== Positive-mode metabolites in CD11b-positive spleen cells of Berkeley sickle cell mice versus wild-type mice ==

Magnetic beads were used to isolate CD11b-positive myeloid cells, mostly macrophages and monocytes, from collagenase-digested spleens of female mice, and the cells were analysed by LC-MS in positive ion mode. Berkeley sickle cell (Berk-ss) mice lack mouse globins and express human sickle hemoglobin. They develop hemolytic anemia, constant erythrophagocytosis by macrophages and an enlarged spleen, and are compared with wild-type C57BL/6 mice. Acylcarnitines are the form in which fatty acids are carried into mitochondria for oxidation.

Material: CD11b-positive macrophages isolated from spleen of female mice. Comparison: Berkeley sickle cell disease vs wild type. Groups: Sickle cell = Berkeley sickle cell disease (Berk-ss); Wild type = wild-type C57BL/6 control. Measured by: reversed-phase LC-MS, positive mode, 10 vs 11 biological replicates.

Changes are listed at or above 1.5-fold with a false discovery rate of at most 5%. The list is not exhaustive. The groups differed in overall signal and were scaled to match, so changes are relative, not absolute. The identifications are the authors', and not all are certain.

Of 66 compounds compared, 5 were higher and 10 lower in “Sickle cell” than in “Wild type”.

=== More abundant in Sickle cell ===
- CAR 20:4; 5.6×, 9/10 agree
- CAR 16:1; 2.8×, 9/10 agree
- CAR 14:0; 2.2×, 9/10 agree
- CAR 15:0; 2×, 9/10 agree
- Cytidine; 1.9×, 8/10 agree

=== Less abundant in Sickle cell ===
- Methionine; 6.3×, 8/10 agree
- CAR 2:0; 4.3×, 9/10 agree
- CAR 4:0;OH; 3.4×, 8/10 agree
- Carnitine; 2.7×, 8/10 agree
- Arginine; 2.5×, 8/10 agree
- Glutamic acid; 2.3×, 9/10 agree
- Methionine sulfoxide; 2×, 9/10 agree
- Proline; 2×, 9/10 agree
- Nicotinamide; 1.9×, 9/10 agree
- Choline; 1.5×, 9/10 agree

Long-chain acylcarnitines are higher in sickle mice, arachidonoylcarnitine most of all, while free carnitine, acetylcarnitine and hydroxybutyrylcarnitine are lower. Taken together, this points to altered fatty acid handling. Methionine is among the largest decreases, and arginine, glutamate and proline are also lower. The CD11b-positive fraction from a remodelled sickle spleen may contain a different mix of myeloid cells than the wild-type fraction.